== Moe (Moesin/ezrin/radixin homolog 1) in Drosophila melanogaster ==

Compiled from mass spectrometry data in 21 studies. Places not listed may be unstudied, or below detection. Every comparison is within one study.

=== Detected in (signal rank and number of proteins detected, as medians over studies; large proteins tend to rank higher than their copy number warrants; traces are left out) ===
  S2 cells | no. 40 of 1400 (1 study)
  S2R+ cells | no. 89 of 4200 (1 study)
  S2 cells (Drosophila melanogaster with Cricket paralysis virus) | no. 71 of 750 (2 studies, 38 to 100)
  midgut | no. 100 of 1400 (3 studies, 50 to 260)
  trachea | no. 78 of 700 (1 study)
  larva | no. 230 of 5100 (2 studies, 230 to 240)
  prepupa | no. 270 of 6900 (1 study)
  head | no. 280 of 4600 (4 studies, 97 to 520)
  preblastoderm embryo extract | no. 270 of 2500 (1 study)
  embryo | no. 280 of 1600 (1 study)
  female reproductive tract | no. 320 of 1700 (1 study)
  testis | no. 690 of 5700 (1 study)
  whole body | no. 600 of 3100 (3 studies, 300 to 640)
  male accessory gland | no. 570 of 1500 (1 study)
  flight muscle | no. 730 of 2200 (1 study)

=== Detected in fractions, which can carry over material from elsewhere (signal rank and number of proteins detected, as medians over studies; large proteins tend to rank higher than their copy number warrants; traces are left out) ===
  L2-4 cells, chromatin | no. 33 of 3400 (1 study)
  L2-4 cells, soluble nuclear extract | no. 41 of 3800 (1 study)
  L2-4 cells, membranes | no. 140 of 3900 (1 study)
  L2-4 cells, cytoplasm | no. 140 of 3300 (1 study)
  L2-4 cells, final pellet | no. 280 of 3300 (1 study)

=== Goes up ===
  indirect flight muscles of adult Drosophila melanogaster | salm knockdown vs wild type | 1.4-fold (n=2)